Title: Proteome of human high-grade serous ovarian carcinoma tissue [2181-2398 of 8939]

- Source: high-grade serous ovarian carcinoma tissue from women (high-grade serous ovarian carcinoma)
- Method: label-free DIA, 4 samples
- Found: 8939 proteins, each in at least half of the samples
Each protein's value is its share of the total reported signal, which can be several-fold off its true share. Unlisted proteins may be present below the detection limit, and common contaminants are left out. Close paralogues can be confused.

2181. Methylmalonic aciduria type A protein, mitochondrial (MMAA) — 63 ppm
2182. Legumain (LGMN) — 63 ppm
2183. Fermitin family homolog 2 (FERMT2) — 63 ppm
2184. Dehydrogenase/reductase SDR family member 4 (DHRS4) — 63 ppm
2185. Complement component C6 (C6) — 63 ppm
2186. Pinin (PNN) — 63 ppm
2187. Replication factor C subunit 1 (RFC1) — 63 ppm
2188. Histamine N-methyltransferase (HNMT) — 63 ppm
2189. SWI/SNF-related matrix-associated actin-dependent regulator of chromatin subfamily A member 5 (SMARCA5) — 63 ppm
2190. Multiple coagulation factor deficiency protein 2 (MCFD2) — 63 ppm
2191. Phosphomevalonate kinase (PMVK) — 63 ppm
2192. Hexokinase-2 (HK2) — 63 ppm
2193. Ras-related protein Rab-3D (RAB3D) — 63 ppm
2194. Probable ATP-dependent RNA helicase DDX49 (DDX49) — 63 ppm
2195. Immunoglobulin lambda variable 1-51 (IGLV1-51) — 63 ppm
2196. Cytoplasmic dynein 1 light intermediate chain 1 (DYNC1LI1) — 63 ppm
2197. Pygopus homolog 2 (PYGO2) — 63 ppm
2198. Tissue alpha-L-fucosidase (FUCA1) — 63 ppm
2199. RNA polymerase I-specific transcription initiation factor RRN3 (RRN3) — 63 ppm
2200. Syntaxin-12 (STX12) — 63 ppm
2201. Protein-glutamine gamma-glutamyltransferase 2 (TGM2) — 63 ppm
2202. Atypical kinase COQ8A, mitochondrial (COQ8A) — 62 ppm
2203. Leucine-rich repeat-containing protein 40 (LRRC40) — 62 ppm
2204. V-type proton ATPase subunit H (ATP6V1H) — 62 ppm
2205. Methyl-CpG-binding protein 2 (MECP2) — 62 ppm
2206. Complex I assembly factor ACAD9, mitochondrial (ACAD9) — 62 ppm
2207. Zinc finger protein-like 1 (ZFPL1) — 62 ppm
2208. Glutathione peroxidase 7 (GPX7) — 62 ppm
2209. 3-ketodihydrosphingosine reductase (KDSR) — 62 ppm
2210. Isoaspartyl peptidase/L-asparaginase (ASRGL1) — 62 ppm
2211. Nurim (NRM) — 62 ppm
2212. Polypeptide N-acetylgalactosaminyltransferase 2 (GALNT2) — 62 ppm
2213. Zinc transporter SLC39A7 (SLC39A7) — 62 ppm
2214. Proteasomal ubiquitin receptor ADRM1 (ADRM1) — 62 ppm
2215. Nuclear cap-binding protein subunit 1 (NCBP1) — 62 ppm
2216. Intermembrane lipid transfer protein VPS13C (VPS13C) — 62 ppm
2217. Non-histone chromosomal protein HMG-14 (HMGN1) — 62 ppm
2218. Protein GOLM2 (GOLM2) — 62 ppm
2219. Plasminogen receptor (KT) (PLGRKT) — 62 ppm
2220. Complement factor H-related protein 1 (CFHR1) — 62 ppm
2221. Lipolysis-stimulated lipoprotein receptor (LSR) — 62 ppm
2222. Neutral cholesterol ester hydrolase 1 (NCEH1) — 61 ppm
2223. Nitric oxide-associated protein 1 (NOA1) — 61 ppm
2224. E3 ubiquitin-protein ligase UBR4 (UBR4) — 61 ppm
2225. Alpha-ketoglutarate dehydrogenase component 4 (KGD4) — 61 ppm
2226. Thioredoxin-related transmembrane protein 4 (TMX4) — 61 ppm
2227. Telomeric repeat-binding factor 2 (TERF2) — 61 ppm
2228. Methylcrotonoyl-CoA carboxylase subunit alpha, mitochondrial (MCCC1) — 61 ppm
2229. Exportin-7 (XPO7) — 61 ppm
2230. Metalloproteinase inhibitor 1 (TIMP1) — 61 ppm
2231. Sequestosome-1 (SQSTM1) — 61 ppm
2232. Tyrosine-protein kinase Yes (YES1) — 61 ppm
2233. Pseudouridylate synthase 1 homolog (PUS1) — 61 ppm
2234. Serine--tRNA ligase, mitochondrial (SARS2) — 61 ppm
2235. U4/U6 small nuclear ribonucleoprotein Prp3 (PRPF3) — 61 ppm
2236. Importin subunit alpha-5 (KPNA1) — 61 ppm
2237. Large ribosomal subunit protein uL15m (MRPL15) — 61 ppm
2238. N-terminal Xaa-Pro-Lys N-methyltransferase 1 (NTMT1) — 61 ppm
2239. Drebrin (DBN1) — 61 ppm
2240. ATPase family AAA domain-containing protein 3A (ATAD3A) — 61 ppm
2241. Xaa-Pro aminopeptidase 1 (XPNPEP1) — 61 ppm
2242. Integrin alpha-V (ITGAV) — 61 ppm
2243. Tensin-3 (TNS3) — 61 ppm
2244. Lysosomal Pro-X carboxypeptidase (PRCP) — 61 ppm
2245. Ras-related protein Rab-4A (RAB4A) — 61 ppm
2246. Carnitine O-palmitoyltransferase 2, mitochondrial (CPT2) — 61 ppm
2247. Cohesin subunit SA-2 (STAG2) — 61 ppm
2248. MARCKS-related protein (MARCKSL1) — 61 ppm
2249. Plasma membrane calcium-transporting ATPase 2 (ATP2B2) — 61 ppm
2250. Brain acid soluble protein 1 (BASP1) — 60 ppm
2251. Adaptin ear-binding coat-associated protein 2 (NECAP2) — 60 ppm
2252. Myomegalin (PDE4DIP) — 60 ppm
2253. Laminin subunit beta-2 (LAMB2) — 60 ppm
2254. Protein NDRG3 (NDRG3) — 60 ppm
2255. Cytoplasmic dynein 1 light intermediate chain 2 (DYNC1LI2) — 60 ppm
2256. Cilia- and flagella-associated protein 20 (CFAP20) — 60 ppm
2257. Large ribosomal subunit protein bL19m (MRPL19) — 60 ppm
2258. Queuosine 5'-phosphate N-glycosylase/hydrolase (QNG1) — 60 ppm
2259. Interferon-induced, double-stranded RNA-activated protein kinase (EIF2AK2) — 60 ppm
2260. Epithelial membrane protein 3 (EMP3) — 60 ppm
2261. Luc7-like protein 3 (LUC7L3) — 60 ppm
2262. Peptidyl-prolyl cis-trans isomerase FKBP11 (FKBP11) — 60 ppm
2263. Large ribosomal subunit protein mL38 (MRPL38) — 60 ppm
2264. Receptor-binding cancer antigen expressed on SiSo cells (EBAG9) — 60 ppm
2265. Rho guanine nucleotide exchange factor 7 (ARHGEF7) — 60 ppm
2266. THO complex subunit 2 (THOC2) — 60 ppm
2267. Golgi-resident adenosine 3',5'-bisphosphate 3'-phosphatase (BPNT2) — 60 ppm
2268. ADP-ribosylation factor-like protein 2 (ARL2) — 60 ppm
2269. Serine/threonine-protein phosphatase 2A 55 kDa regulatory subunit B alpha isoform (PPP2R2A) — 60 ppm
2270. Lipoamide acyltransferase component of branched-chain alpha-keto acid dehydrogenase complex, mitochondrial (DBT) — 60 ppm
2271. Glutathione peroxidase 3 (GPX3) — 60 ppm
2272. Lathosterol oxidase (SC5D) — 60 ppm, detected in 3 of 4
2273. Galectin-9 (LGALS9) — 60 ppm
2274. Protein O-GlcNAcase (OGA) — 60 ppm
2275. DnaJ homolog subfamily C member 3 (DNAJC3) — 60 ppm
2276. Immunoglobulin lambda variable 2-8 (IGLV2-8) — 60 ppm
2277. NADH dehydrogenase [ubiquinone] iron-sulfur protein 6, mitochondrial (NDUFS6) — 60 ppm
2278. Integrin beta-2 (ITGB2) — 60 ppm
2279. Complement factor H-related protein 2 (CFHR2) — 60 ppm
2280. Ubiquitin-conjugating enzyme E2 H (UBE2H) — 60 ppm
2281. Tyrosine-protein phosphatase non-receptor type 6 (PTPN6) — 60 ppm
2282. Translocation protein SEC63 homolog (SEC63) — 60 ppm
2283. Nucleolus and neural progenitor protein (NEPRO) — 59 ppm
2284. NADH dehydrogenase [ubiquinone] 1 alpha subcomplex subunit 7 (NDUFA7) — 59 ppm
2285. Prostacyclin synthase (PTGIS) — 59 ppm
2286. Flotillin-2 (FLOT2) — 59 ppm
2287. Lymphocyte-specific protein 1 (LSP1) — 59 ppm
2288. Ubiquitin carboxyl-terminal hydrolase 9X (USP9X) — 59 ppm
2289. Protein transport protein Sec23B (SEC23B) — 59 ppm
2290. Probable carboxypeptidase X1 (CPXM1) — 59 ppm
2291. Regulator of nonsense transcripts 1 (UPF1) — 59 ppm
2292. Probable aminopeptidase NPEPL1 (NPEPL1) — 59 ppm
2293. Epiplakin (EPPK1) — 59 ppm
2294. Squalene synthase (FDFT1) — 59 ppm
2295. Oxygen-dependent coproporphyrinogen-III oxidase, mitochondrial (CPOX) — 59 ppm
2296. EPM2A-interacting protein 1 (EPM2AIP1) — 59 ppm
2297. Mitochondrial import inner membrane translocase subunit Tim10 (TIMM10) — 59 ppm
2298. Guanine nucleotide-exchange factor SEC12 (PREB) — 59 ppm
2299. Coiled-coil-helix-coiled-coil-helix domain-containing protein 7 (CHCHD7) — 59 ppm
2300. Enhancer of mRNA-decapping protein 4 (EDC4) — 59 ppm
2301. 2',5'-phosphodiesterase 12 (PDE12) — 59 ppm
2302. Propionyl-CoA carboxylase beta chain, mitochondrial (PCCB) — 59 ppm
2303. Insulin-like growth factor 2 mRNA-binding protein 2 (IGF2BP2) — 58 ppm
2304. Amine oxidase [flavin-containing] B (MAOB) — 58 ppm
2305. Arf-GAP with coiled-coil, ANK repeat and PH domain-containing protein 1 (ACAP1) — 58 ppm
2306. Superkiller complex protein 8 (SKIC8) — 58 ppm
2307. Charged multivesicular body protein 4a (CHMP4A) — 58 ppm
2308. Large ribosomal subunit protein mL46 (MRPL46) — 58 ppm
2309. Large ribosomal subunit protein uL29m (MRPL47) — 58 ppm
2310. Cell cycle control protein 50A (TMEM30A) — 58 ppm
2311. MYG1 exonuclease (MYG1) — 58 ppm
2312. WD repeat-containing protein 26 (WDR26) — 58 ppm
2313. Deaminated glutathione amidase (NIT1) — 58 ppm
2314. Forkhead-associated domain-containing protein 1 (FHAD1) — 58 ppm
2315. Glutathione S-transferase Mu 3 (GSTM3) — 58 ppm
2316. Cullin-1 (CUL1) — 58 ppm
2317. Small ribosomal subunit protein mS34 (MRPS34) — 58 ppm
2318. Complement component C8 beta chain (C8B) — 58 ppm
2319. Delta-aminolevulinic acid dehydratase (ALAD) — 58 ppm
2320. Golgin subfamily B member 1 (GOLGB1) — 58 ppm
2321. Septin-6 (SEPTIN6) — 58 ppm
2322. C2 domain-containing protein 5 (C2CD5) — 58 ppm
2323. Nuclear transcription factor Y subunit gamma (NFYC) — 58 ppm
2324. Membrane cofactor protein (CD46) — 58 ppm
2325. ORM1-like protein 1 (ORMDL1) — 57 ppm
2326. Eukaryotic translation initiation factor 4E-binding protein 1 (EIF4EBP1) — 57 ppm
2327. DnaJ homolog subfamily C member 11 (DNAJC11) — 57 ppm
2328. D-aminoacyl-tRNA deacylase 1 (DTD1) — 57 ppm
2329. Tyrosine-protein phosphatase non-receptor type 23 (PTPN23) — 57 ppm
2330. Glutaminase kidney isoform, mitochondrial (GLS) — 57 ppm
2331. Glycerol-3-phosphate phosphatase (PGP) — 57 ppm
2332. Exportin-T (XPOT) — 57 ppm
2333. Actin-related protein 5 (ACTR5) — 57 ppm
2334. Adrenodoxin, mitochondrial (FDX1) — 57 ppm
2335. SH2/SH3 adapter protein NCK1 (NCK1) — 57 ppm
2336. Signal transducer and activator of transcription 2 (STAT2) — 57 ppm
2337. Caspase-1 (CASP1) — 57 ppm
2338. Translation initiation factor eIF2B subunit epsilon (EIF2B5) — 57 ppm
2339. Biogenesis of lysosome-related organelles complex 1 subunit 5 (BLOC1S5) — 57 ppm
2340. Ribosome quality control complex subunit TCF25 (TCF25) — 57 ppm
2341. Testis-expressed protein 10 (TEX10) — 57 ppm
2342. Afadin (AFDN) — 57 ppm
2343. Enoyl-CoA delta isomerase 2 (ECI2) — 57 ppm
2344. Arpin (ARPIN) — 56 ppm
2345. Serine hydroxymethyltransferase, cytosolic (SHMT1) — 56 ppm
2346. CD109 antigen (CD109) — 56 ppm
2347. Transducin beta-like protein 2 (TBL2) — 56 ppm
2348. 60S ribosomal export protein NMD3 (NMD3) — 56 ppm
2349. Kunitz-type protease inhibitor 1 (SPINT1) — 56 ppm
2350. Glutamine synthetase (GLUL) — 56 ppm
2351. PAT complex subunit CCDC47 (CCDC47) — 56 ppm
2352. Immunoglobulin lambda variable 3-21 (IGLV3-21) — 56 ppm
2353. AP-3 complex subunit beta-1 (AP3B1) — 56 ppm
2354. Large ribosomal subunit protein uL10m (MRPL10) — 56 ppm
2355. Tumor protein D53 (TPD52L1) — 56 ppm
2356. Proteasome adapter and scaffold protein ECM29 (ECPAS) — 56 ppm
2357. Cysteine and glycine-rich protein 2 (CSRP2) — 56 ppm
2358. Agrin (AGRN) — 56 ppm
2359. Midkine (MDK) — 56 ppm
2360. Fructose-1,6-bisphosphatase 1 (FBP1) — 56 ppm
2361. Serum paraoxonase/lactonase 3 (PON3) — 56 ppm
2362. Translocation protein SEC62 (SEC62) — 56 ppm
2363. Large ribosomal subunit protein mL50 (MRPL50) — 56 ppm
2364. Serine/arginine-rich splicing factor 10 (SRSF10) — 56 ppm
2365. Centriolin (CNTRL) — 56 ppm
2366. Aspartate--tRNA ligase, mitochondrial (DARS2) — 56 ppm
2367. Myb-binding protein 1A (MYBBP1A) — 56 ppm
2368. Hydroxysteroid dehydrogenase-like protein 2 (HSDL2) — 56 ppm
2369. Zinc-alpha-2-glycoprotein (AZGP1) — 56 ppm
2370. Proteasome subunit beta type-5 (PSMB5) — 56 ppm
2371. NADH dehydrogenase [ubiquinone] 1 alpha subcomplex subunit 3 (NDUFA3) — 55 ppm
2372. Guanine nucleotide-binding protein G(I)/G(S)/G(O) subunit gamma-2 (GNG2) — 55 ppm
2373. Diphosphoinositol polyphosphate phosphohydrolase 1 (NUDT3) — 55 ppm
2374. Dynactin subunit 3 (DCTN3) — 55 ppm
2375. Aspartyl aminopeptidase (DNPEP) — 55 ppm
2376. Transcription elongation factor SPT5 (SUPT5H) — 55 ppm
2377. Myeloid-associated differentiation marker (MYADM) — 55 ppm
2378. NFU1 iron-sulfur cluster scaffold homolog, mitochondrial (NFU1) — 55 ppm
2379. Antigen peptide transporter 1 (TAP1) — 55 ppm
2380. Brefeldin A-inhibited guanine nucleotide-exchange protein 2 (ARFGEF2) — 55 ppm
2381. Rho guanine nucleotide exchange factor 2 (ARHGEF2) — 55 ppm
2382. N-alpha-acetyltransferase 10 (NAA10) — 55 ppm
2383. DNA mismatch repair protein Msh2 (MSH2) — 55 ppm
2384. Fatty acid CoA ligase Acsl3 (ACSL3) — 55 ppm
2385. Probable ATP-dependent RNA helicase DDX27 (DDX27) — 55 ppm
2386. mRNA turnover protein 4 homolog (MRTO4) — 55 ppm
2387. WW domain-binding protein 2 (WBP2) — 55 ppm
2388. Serine/threonine-protein kinase MRCK alpha (CDC42BPA) — 55 ppm
2389. Pyrroline-5-carboxylate reductase 3 (PYCR3) — 55 ppm
2390. Glucosamine 6-phosphate N-acetyltransferase (GNPNAT1) — 55 ppm
2391. Coatomer subunit gamma-2 (COPG2) — 55 ppm
2392. Calcium uniporter protein, mitochondrial (MCU) — 55 ppm
2393. DNA fragmentation factor subunit alpha (DFFA) — 55 ppm
2394. Transcriptional regulator protein Pur-beta (PURB) — 55 ppm
2395. Nucleoredoxin (NXN) — 55 ppm
2396. Ribosome biogenesis protein WDR12 (WDR12) — 55 ppm
2397. Ferritin light chain (FTL) — 55 ppm
2398. Lysosomal acid phosphatase (ACP2) — 55 ppm